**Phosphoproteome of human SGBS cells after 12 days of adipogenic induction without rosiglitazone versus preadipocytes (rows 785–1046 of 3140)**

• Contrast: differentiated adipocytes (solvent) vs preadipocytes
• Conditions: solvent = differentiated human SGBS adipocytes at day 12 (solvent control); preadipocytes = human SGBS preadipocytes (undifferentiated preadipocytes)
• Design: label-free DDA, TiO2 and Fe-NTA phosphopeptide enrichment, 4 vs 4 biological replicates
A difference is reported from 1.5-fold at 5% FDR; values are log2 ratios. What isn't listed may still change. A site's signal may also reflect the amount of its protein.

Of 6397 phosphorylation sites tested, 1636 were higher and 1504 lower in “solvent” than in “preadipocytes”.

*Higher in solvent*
Caveolae-associated protein 2 (CAVIN2 S192) [O95810]: +2.8; Caveolae-associated protein 2 (CAVIN2 T196) [O95810]: +2.8; Caveolae-associated protein 2 (CAVIN2 T199) [O95810]: +2.8; A-kinase anchor protein 13 (AKAP13 T2467) [Q12802]: +2.8; Pinin (PNN S96) [Q9H307]: +2.8; Microtubule-associated protein tau (MAPT S713) [P10636]: +2.8; Caveolae-associated protein 1 (CAVIN1 S389) [Q6NZI2]: +2.8; 182 kDa tankyrase-1-binding protein (TNKS1BP1 S1418 and/or S1439) [Q9C0C2]: +2.7; Lamina-associated polypeptide 2, isoforms beta/gamma (TMPO T74) [P42167]: +2.7; Synemin (SYNM T598) [O15061]: +2.7; Supervillin (SVIL T852) [O95425]: +2.7.
Phosphatidate phosphatase LPIN1 (LPIN1 S449) [Q14693]: +2.7; Latent-transforming growth factor beta-binding protein 1 (LTBP1 S1413) [Q14766]: +2.7; Band 4.1-like protein 1 (EPB41L1 S441) [Q9H4G0]: +2.7; Band 4.1-like protein 2 (EPB41L2 S683) [O43491]: +2.7; Reticulophagy regulator 2 (RETREG2 T329) [Q8NC44]: +2.7; Regulating synaptic membrane exocytosis protein 1 (RIMS1 S324) [Q86UR5]: +2.7; Voltage-dependent calcium channel beta subunit-associated regulatory protein (CBARP S528) [Q8N350]: +2.7; Monocarboxylate transporter 2 (SLC16A7 S448) [O60669]: +2.7; Surfeit locus protein 2 (SURF2 T195) [Q15527]: +2.7; Microtubule-associated protein tau (MAPT S717 and/or S721) [P10636]: +2.7; Microtubule-associated protein 4 (MAP4 S941) [P27816]: +2.7.
Microtubule-associated protein 1B (MAP1B S343) [P46821]: +2.7; Insulin receptor substrate 1 (IRS1 S348) [P35568]: +2.7; Cdc42 effector protein 4 (CDC42EP4 S105) [Q9H3Q1]: +2.7; Inositol 1,4,5-trisphosphate-gated calcium channel ITPR1 (ITPR1 S1598) [Q14643]: +2.7; Inactive rhomboid protein 1 (RHBDF1 S51) [Q96CC6]: +2.7; Protein FAM83B (FAM83B S766) [Q5T0W9]: +2.7; Mitochondrial import receptor subunit TOM70 (TOMM70 S91) [O94826]: +2.7; Phosphatidate cytidylyltransferase 2 (CDS2 S33) [O95674]: +2.7; Caveolae-associated protein 1 (CAVIN1 S387) [Q6NZI2]: +2.7; FERM, ARHGEF and pleckstrin domain-containing protein 2 (FARP2 S439) [O94887]: +2.7; Microtubule-associated protein 1B (MAP1B S828) [P46821]: +2.7.
Protein SON (SON S2029 and/or S2031) [P18583]: +2.7; Histidine--tRNA ligase, mitochondrial (HARS2 S67) [P49590]: +2.7; Microtubule-associated protein 1B (MAP1B T1949) [P46821]: +2.7; Cell cycle and apoptosis regulator protein 2 (CCAR2 S671) [Q8N163]: +2.6; Sorting nexin-1 (SNX1 S32) [Q13596]: +2.6; Cdc42 effector protein 1 (CDC42EP1 S73 and/or S77) [Q00587]: +2.6; Actin-related protein 2/3 complex subunit 1B (ARPC1B S311) [O15143]: +2.6; BET1-like protein (BET1L S9) [Q9NYM9]: +2.6; Heterogeneous nuclear ribonucleoproteins C1/C2 (HNRNPC S233) [P07910]: +2.6; Spectrin beta chain, non-erythrocytic 1 (SPTBN1 S2102) [Q01082]: +2.6; Spectrin beta chain, non-erythrocytic 1 (SPTBN1 S2138) [Q01082]: +2.6.
CREB-regulated transcription coactivator 3 (CRTC3 S329 and/or S332) [Q6UUV7]: +2.6; Transforming acidic coiled-coil-containing protein 1 (TACC1 T504) [O75410]: +2.6; Serine/threonine-protein kinase WNK1 (WNK1 S2270) [Q9H4A3]: +2.6; Plasma membrane calcium-transporting ATPase 4 (ATP2B4 T1181) [P23634]: +2.6; Synaptonemal complex protein 2 (SYCP2 S1138) [Q9BX26]: +2.6; Rho GTPase-activating protein 10 (ARHGAP10 S591) [A1A4S6]: +2.6; A-kinase anchor protein 12 (AKAP12 S248) [Q02952]: +2.6; Emerin (EMD S54) [P50402]: +2.6; EH domain-binding protein 1 (EHBP1 S377) [Q8NDI1]: +2.6; Exocyst complex component 2 (EXOC2 S432) [Q96KP1]: +2.6; Ras-responsive element-binding protein 1 (RREB1 S1320) [Q92766]: +2.6.
Microtubule-associated protein 4 (MAP4 T942) [P27816]: +2.6; Brefeldin A-inhibited guanine nucleotide-exchange protein 2 (ARFGEF2 S1511 and/or S1513) [Q9Y6D5]: +2.6; Extended synaptotagmin-2 (ESYT2 S758) [A0FGR8]: +2.6; Methyl-CpG-binding protein 2 (MECP2 S78) [P51608]: +2.6; RILP-like protein 1 (RILPL1 S346) [Q5EBL4]: +2.6; Adenomatous polyposis coli protein (APC T1438) [P25054]: +2.6; Sister chromatid cohesion protein PDS5 homolog B (PDS5B S1257) [Q9NTI5]: +2.6; Protein YIF1B (YIF1B T13) [Q5BJH7]: +2.6; DNA repair protein XRCC1 (XRCC1 S101 and/or S103) [P18887]: +2.6; Zinc finger E-box-binding homeobox 1 (ZEB1 S646) [P37275]: +2.6.

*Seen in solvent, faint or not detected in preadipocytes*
Receptor-type tyrosine-protein phosphatase mu (PTPRM T873) [P28827]: 4/4 replicates; Testis-expressed protein 2 (TEX2 S458) [Q8IWB9]: 4/4 replicates; Mesoderm induction early response protein 1 (MIER1 S166) [Q8N108]: 4/4 replicates; Teneurin-3 (TENM3 T24) [Q9P273]: 4/4 replicates; Leiomodin-1 (LMOD1 S119) [P29536]: 4/4 replicates; CDK5 and ABL1 enzyme substrate 1 (CABLES1 T415) [Q8TDN4]: 4/4 replicates; Perilipin-1 (PLIN1 T82) [O60240]: 4/4 replicates; Protein AHNAK2 (AHNAK2 S497) [Q8IVF2]: 4/4 replicates; Serine/threonine-protein kinase PRP4 homolog (PRP4K S354 and/or S356) [Q13523]: 4/4 replicates; G patch domain-containing protein 8 (GPATCH8 S1009) [Q9UKJ3]: 4/4 replicates; RING finger protein 11 (RNF11 S25) [Q9Y3C5]: 4/4 replicates; CLIP-associating protein 1 (CLASP1 T711) [Q7Z460]: 4/4 replicates; Rho GTPase-activating protein 17 (ARHGAP17 S161 and/or S171) [Q68EM7]: 4/4 replicates; Calcium/calmodulin-dependent protein kinase type 1 (CAMK1 T177) [Q14012]: 4/4 replicates; Band 4.1-like protein 5 (EPB41L5 S348 and/or T351) [Q9HCM4]: 4/4 replicates; Peptidyl-prolyl cis-trans isomerase FKBP5 (FKBP5 S13) [Q13451]: 4/4 replicates.
DNA excision repair protein ERCC-6 (ERCC6 S1348) [Q03468]: 4/4 replicates; Extended synaptotagmin-2 (ESYT2 T753) [A0FGR8]: 4/4 replicates; Acetyl-CoA carboxylase 1 (ACACA S1273) [Q13085]: 4/4 replicates; 1-phosphatidylinositol 4,5-bisphosphate phosphodiesterase delta-1 (PLCD1 T457) [P51178]: 4/4 replicates; Phosphatidate phosphatase LPIN1 (LPIN1 S453) [Q14693]: 4/4 replicates; Period circadian protein homolog 1 (PER1 S1174) [O15534]: 4/4 replicates; Glucocorticoid receptor (NR3C1 S241) [P04150]: 4/4 replicates; Probable helicase senataxin (SETX S1366) [Q7Z333]: 4/4 replicates; Spectrin beta chain, non-erythrocytic 1 (SPTBN1 S2308) [Q01082]: 4/4 replicates; WW domain-containing adapter protein with coiled-coil (WAC S62) [Q9BTA9]: 4/4 replicates; Protein FAM53B (FAM53B S266 and/or S268) [Q14153]: 4/4 replicates; CXADR-like membrane protein (CLMP T359) [Q9H6B4]: 4/4 replicates; Band 4.1-like protein 1 (EPB41L1 T652) [Q9H4G0]: 4/4 replicates; Solute carrier family 2, facilitated glucose transporter member 4 (SLC2A4 S488) [P14672]: 4/4 replicates; Microtubule-associated protein tau (MAPT T498) [P10636]: 4/4 replicates; Glucose-6-phosphate isomerase (GPI S237) [P06744]: 4/4 replicates.
EH domain-binding protein 1 (EHBP1 S787) [Q8NDI1]: 4/4 replicates; Coatomer subunit delta (ARCN1 S253) [P48444]: 4/4 replicates; Sorting nexin-16 (SNX16 S29) [P57768]: 4/4 replicates; Glucocorticoid-induced transcript 1 protein (GLCCI1 S79) [Q86VQ1]: 4/4 replicates; Hormone-sensitive lipase (LIPE S630) [Q05469]: 4/4 replicates; Neurogenic locus notch homolog protein 2 (NOTCH2 S2081) [Q04721]: 4/4 replicates; Protein transport protein Sec61 subunit alpha isoform 1 (SEC61A1 S408) [P61619]: 4/4 replicates; Protein prune homolog 2 (PRUNE2 S707) [Q8WUY3]: 4/4 replicates; Dynamin-binding protein (DNMBP S1369 and/or S1371) [Q6XZF7]: 4/4 replicates; Chordin-like protein 1 (CHRDL1 S185) [Q9BU40]: 4/4 replicates; Protein phosphatase 1 regulatory subunit 1B (PPP1R1B S42) [Q9UD71]: 4/4 replicates; Partitioning defective 3 homolog B (PARD3B S90) [Q8TEW8]: 4/4 replicates; 5'-AMP-activated protein kinase catalytic subunit alpha-1 (PRKAA1 S172 and/or S187) [Q13131]: 4/4 replicates; cAMP-dependent protein kinase type II-beta regulatory subunit (PRKAR2B S83 and/or S85) [P31323]: 4/4 replicates; Protein scribble homolog (SCRIB S1561) [Q14160]: 4/4 replicates; Protein scribble homolog (SCRIB S1547) [Q14160]: 4/4 replicates.
DEP domain-containing mTOR-interacting protein (DEPTOR S282) [Q8TB45]: 4/4 replicates; Inactive phospholipase C-like protein 1 (PLCL1 S1076) [Q15111]: 4/4 replicates; Inactive tyrosine-protein kinase 7 (PTK7 S784) [Q13308]: 4/4 replicates; Utrophin (UTRN S1795) [P46939]: 4/4 replicates; Mesoderm induction early response protein 1 (MIER1 T158 and/or S160) [Q8N108]: 4/4 replicates; Transforming acidic coiled-coil-containing protein 2 (TACC2 S2569) [O95359]: 4/4 replicates; EH domain-binding protein 1 (EHBP1 S747) [Q8NDI1]: 4/4 replicates; A-kinase anchor protein 13 (AKAP13 S2345) [Q12802]: 4/4 replicates; Zinc finger protein 638 (ZNF638 S605) [Q14966]: 4/4 replicates; Emerin (EMD S8) [P50402]: 4/4 replicates; GTPase-activating protein and VPS9 domain-containing protein 1 (GAPVD1 S1105) [Q14C86]: 4/4 replicates; Perilipin-1 (PLIN1 S174) [O60240]: 4/4 replicates; NHS-like protein 3 (NHSL3 S959) [Q9P206]: 4/4 replicates; Disks large homolog 1 (DLG1 S687) [Q12959]: 4/4 replicates; Protein FAM53B (FAM53B S118) [Q14153]: 4/4 replicates; Fatty acid synthase (FASN S974) [P49327]: 4/4 replicates.
Glycerol-3-phosphate acyltransferase 1, mitochondrial (GPAM S685) [Q9HCL2]: 4/4 replicates; Ankyrin repeat domain-containing protein 12 (ANKRD12 S149) [Q6UB98]: 4/4 replicates.

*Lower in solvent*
LIM domain only protein 7 (LMO7 S1018) [Q8WWI1]: -3.6; Neuroblast differentiation-associated protein AHNAK (AHNAK T5824) [Q09666]: -3.6; Coiled-coil domain-containing protein 6 (CCDC6 S417) [Q16204]: -3.6; Tyrosine-protein phosphatase non-receptor type 14 (PTPN14 S594) [Q15678]: -3.6; Scaffold attachment factor B1 (SAFB S604) [Q15424]: -3.6; Rho GTPase-activating protein 33 (ARHGAP33 S975 and/or S978) [O14559]: -3.6; Centrosomal protein of 170 kDa (CEP170 T644) [Q5SW79]: -3.6; Arf-GAP with coiled-coil, ANK repeat and PH domain-containing protein 2 (ACAP2 S521) [Q15057]: -3.6.
Myosin light chain kinase, smooth muscle (MYLK S1773) [Q15746]: -3.6; Protein phosphatase 1 regulatory subunit 12A (PPP1R12A S668) [O14974]: -3.5; Vimentin (VIM S51) [P08670]: -3.5; Calcium-regulated heat-stable protein 1 (CARHSP1 S41) [Q9Y2V2]: -3.5; Mitochondrial transcription rescue factor 1 (MTRES1 S106) [Q9P0P8]: -3.5; CTTNBP2 N-terminal-like protein (CTTNBP2NL S568) [Q9P2B4]: -3.5; E3 ubiquitin-protein ligase RNF4 (RNF4 S94 and/or S95) [P78317]: -3.5; Uncharacterized protein FLJ45252 (Q6ZSR9 S93): -3.5.
Cytospin-A (SPECC1L S887) [Q69YQ0]: -3.5; E3 ubiquitin-protein ligase NEDD4 (NEDD4 S747) [P46934]: -3.5; Protein FAM91A1 (FAM91A1 S671 and/or S674) [Q658Y4]: -3.5; Pyruvate dehydrogenase E1 component subunit alpha, somatic form, mitochondrial (PDHA1 S295) [P08559]: -3.4; Protein IWS1 homolog (IWS1 S398 and/or S400) [Q96ST2]: -3.4; Myosin regulatory light chain 12B (MYL12B T135) [O14950]: -3.4; Arf-GAP with GTPase, ANK repeat and PH domain-containing protein 1 (AGAP1 S521) [Q9UPQ3]: -3.4; Mitogen-activated protein kinase kinase kinase kinase 4 (MAP4K4 S855) [O95819]: -3.4.
Myosin phosphatase Rho-interacting protein (MPRIP S619) [Q6WCQ1]: -3.4; Centrosomal protein of 170 kDa (CEP170 S1160) [Q5SW79]: -3.4; Septin-7 (SEPTIN7 T426) [Q16181]: -3.4; Embryonal Fyn-associated substrate (EFS S331) [O43281]: -3.4; SLAIN motif-containing protein 2 (SLAIN2 S391) [Q9P270]: -3.4; Cdc42 effector protein 1 (CDC42EP1 S195) [Q00587]: -3.4; DNA excision repair protein ERCC-5 (ERCC5 S341) [P28715]: -3.4; CD2 antigen cytoplasmic tail-binding protein 2 (CD2BP2 S49) [O95400]: -3.4.
Splicing factor C9orf78 (C9orf78 S15 and/or S17) [Q9NZ63]: -3.4; Microtubule-associated protein 1A (MAP1A S1818) [P78559]: -3.4; Heterogeneous nuclear ribonucleoprotein A1 (HNRNPA1 S360 and/or S365) [P09651]: -3.3; Rho GTPase-activating protein 7 (DLC1 S526) [Q96QB1]: -3.3; GTP-binding protein RAD (RRAD S39) [P55042]: -3.3; Serine/arginine repetitive matrix protein 2 (SRRM2 S2684) [Q9UQ35]: -3.3; Filamin A-interacting protein 1-like (FILIP1L S791) [Q4L180]: -3.3; Golgi resident protein GCP60 (ACBD3 S47) [Q9H3P7]: -3.3.
NUAK family SNF1-like kinase 1 (NUAK1 S22) [O60285]: -3.3; A-kinase anchor protein 17A (AKAP17A S537) [Q02040]: -3.3; Syncoilin (SYNC S325) [Q9H7C4]: -3.3; Mitochondrial transcription rescue factor 1 (MTRES1 S116) [Q9P0P8]: -3.3; Septin-7 (SEPTIN7 S424) [Q16181]: -3.3; Protein transport protein Sec16A (SEC16A S1305) [O15027]: -3.3; E3 ubiquitin-protein ligase RNF31 (RNF31 S466) [Q96EP0]: -3.3; cAMP-regulated phosphoprotein 19 (ARPP19 S104) [P56211]: -3.3.
1-phosphatidylinositol 3-phosphate 5-kinase (PIKFYVE S307) [Q9Y2I7]: -3.3; La-related protein 4 (LARP4 S673) [Q71RC2]: -3.3; Transmembrane protein 115 (TMEM115 T329) [Q12893]: -3.3; Eukaryotic translation initiation factor 4B (EIF4B S497) [P23588]: -3.3; BAR/IMD domain-containing adapter protein 2-like 1 (BAIAP2L1 T416) [Q9UHR4]: -3.2; Pleckstrin homology-like domain family B member 2 (PHLDB2 S212) [Q86SQ0]: -3.2; Metastasis-associated protein MTA1 (MTA1 S449) [Q13330]: -3.2; Protein PAT1 homolog 1 (PATL1 T194) [Q86TB9]: -3.2.
Apoptotic chromatin condensation inducer in the nucleus (ACIN1 S657) [Q9UKV3]: -3.2; Serine/arginine repetitive matrix protein 2 (SRRM2 S1101) [Q9UQ35]: -3.2; PDZ and LIM domain protein 2 (PDLIM2 S161) [Q96JY6]: -3.2; Transcription initiation factor TFIID subunit 12 (TAF12 S51) [Q16514]: -3.2; PDZ and LIM domain protein 4 (PDLIM4 S120) [P50479]: -3.2; Rho GTPase-activating protein 7 (DLC1 S523) [Q96QB1]: -3.2; Serine/arginine-rich splicing factor 1 (SRSF1 S199) [Q07955]: -3.2; Cytospin-B (SPECC1 S914) [Q5M775]: -3.2.
Transcription factor E3 (TFE3 S556) [P19532]: -3.2.

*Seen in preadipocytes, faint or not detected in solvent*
Kinesin light chain 2 (KLC2 S557) [Q9H0B6]: 4/4 replicates; Nonsense-mediated mRNA decay factor SMG9 (SMG9 S32) [Q9H0W8]: 4/4 replicates; Angiomotin-like protein 1 (AMOTL1 T902 and/or S906) [Q8IY63]: 4/4 replicates; SAFB-like transcription modulator (SLTM S1014) [Q9NWH9]: 4/4 replicates; Nuclear speckle splicing regulatory protein 1 (NSRP1 T275) [Q9H0G5]: 4/4 replicates; Cyclin-K (CCNK S340) [O75909]: 4/4 replicates; Serine/threonine-protein kinase ULK1 (ULK1 S477 and/or S479) [O75385]: 4/4 replicates; Target of Myb1 membrane trafficking protein (TOM1 S462 and/or S464) [O60784]: 4/4 replicates; Formin-binding protein 4 (FNBP4 S499) [Q8N3X1]: 4/4 replicates; Treacle protein (TCOF1 S906) [Q13428]: 4/4 replicates; Pleckstrin homology-like domain family B member 1 (PHLDB1 S470) [Q86UU1]: 4/4 replicates; ADP-ribosylation factor 4 (ARF4 S147) [P18085]: 4/4 replicates; Ataxin-1 (ATXN1 S238) [P54253]: 4/4 replicates; Signal-induced proliferation-associated 1-like protein 3 (SIPA1L3 S172) [O60292]: 4/4 replicates; Signal-induced proliferation-associated 1-like protein 1 (SIPA1L1 T290) [O43166]: 4/4 replicates; Serine/arginine-rich splicing factor 11 (SRSF11 T325) [Q05519]: 4/4 replicates; Calponin-3 (CNN3 S259) [Q15417]: 4/4 replicates; Small ribosomal subunit protein eS1 (RPS3A S236) [P61247]: 4/4 replicates; Arginine/serine-rich protein PNISR (PNISR T485) [Q8TF01]: 4/4 replicates; Kinase suppressor of Ras 1 (KSR1 T288) [Q8IVT5]: 4/4 replicates; mRNA decay activator protein ZFP36 (ZFP36 S186) [P26651]: 4/4 replicates; Proteasome subunit alpha type-5 (PSMA5 S16) [P28066]: 4/4 replicates; Vinculin (VCL S275) [P18206]: 4/4 replicates; NHS-like protein 1 (NHSL1 S328) [Q5SYE7]: 4/4 replicates; Protein SON (SON S910) [P18583]: 4/4 replicates; Pleckstrin homology domain-containing family A member 5 (PLEKHA5 T438) [Q9HAU0]: 4/4 replicates; Coiled-coil domain-containing protein 6 (CCDC6 S325) [Q16204]: 4/4 replicates; Neuroblast differentiation-associated protein AHNAK (AHNAK S5099) [Q09666]: 4/4 replicates.
Lysine-specific histone demethylase 1A (KDM1A S849) [O60341]: 4/4 replicates; Phenylalanine--tRNA ligase alpha subunit (FARSA S301) [Q9Y285]: 4/4 replicates; Angiomotin-like protein 1 (AMOTL1 S269) [Q8IY63]: 4/4 replicates; Zinc finger protein 609 (ZNF609 S576) [O15014]: 4/4 replicates; FMR1-interacting protein NUFIP2 (NUFIP2 T571) [Q7Z417]: 4/4 replicates; Probable ATP-dependent RNA helicase DDX17 (DDX17 S64) [Q92841]: 4/4 replicates; Lactase/phlorizin hydrolase (LCT T839 and/or S840) [P09848]: 4/4 replicates; FERM domain-containing protein 4A (FRMD4A S795) [Q9P2Q2]: 4/4 replicates; TP53-binding protein 1 (TP53BP1 S1362) [Q12888]: 4/4 replicates; [F-actin]-monooxygenase MICAL3 (MICAL3 S1310) [Q7RTP6]: 4/4 replicates; Zinc finger CCCH domain-containing protein 15 (ZC3H15 S381) [Q8WU90]: 4/4 replicates; Glyceraldehyde-3-phosphate dehydrogenase (GAPDH S151) [P04406]: 4/4 replicates; LysM and putative peptidoglycan-binding domain-containing protein 1 (LYSMD1 S99) [Q96S90]: 4/4 replicates; Cytoplasmic polyadenylation element-binding protein 4 (CPEB4 S99) [Q17RY0]: 4/4 replicates; Dedicator of cytokinesis protein 11 (DOCK11 S440) [Q5JSL3]: 4/4 replicates; DNA-directed RNA polymerase II subunit RPB1 (POLR2A S1864) [P24928]: 4/4 replicates; Dedicator of cytokinesis protein 7 (DOCK7 S888) [Q96N67]: 4/4 replicates; Golgi-specific brefeldin A-resistance guanine nucleotide exchange factor 1 (GBF1 S1785) [Q92538]: 4/4 replicates; Transcription factor 20 (TCF20 S1005) [Q9UGU0]: 4/4 replicates; A-kinase anchor protein 8 (AKAP8 S339) [O43823]: 4/4 replicates; RNA-binding protein 33 (RBM33 S765) [Q96EV2]: 4/4 replicates; TBC1 domain family member 4 (TBC1D4 T642) [O60343]: 4/4 replicates; Calcipressin-1 (RCAN1 S163 and/or S167) [P53805]: 4/4 replicates; Segment polarity protein dishevelled homolog DVL-3 (DVL3 S340) [Q92997]: 4/4 replicates; Large ribosomal subunit protein uL11 (RPL12 S38) [P30050]: 4/4 replicates; Filamin-A (FLNA S968) [P21333]: 4/4 replicates; Neuron navigator 1 (NAV1 T357) [Q8NEY1]: 4/4 replicates; Small COPII coat GTPase SAR1A (SAR1A T139) [Q9NR31]: 4/4 replicates.
Zinc finger CCCH domain-containing protein 18 (ZC3H18 S868) [Q86VM9]: 4/4 replicates; Mediator of RNA polymerase II transcription subunit 1 (MED1 S1223) [Q15648]: 4/4 replicates; Neuroblast differentiation-associated protein AHNAK (AHNAK S3412) [Q09666]: 4/4 replicates; Putative RNA-binding protein 15B (RBM15B S609) [Q8NDT2]: 4/4 replicates; Serine/arginine repetitive matrix protein 2 (SRRM2 S1083) [Q9UQ35]: 4/4 replicates; Nucleolar RNA helicase 2 (DDX21 S89) [Q9NR30]: 4/4 replicates; Pre-mRNA-splicing factor SLU7 (SLU7 S215) [O95391]: 4/4 replicates; Sorting nexin-2 (SNX2 T104) [O60749]: 4/4 replicates; Disabled homolog 2 (DAB2 T229) [P98082]: 4/4 replicates; Lysophosphatidic acid receptor 1 (LPAR1 T338 and/or S341) [Q92633]: 4/4 replicates.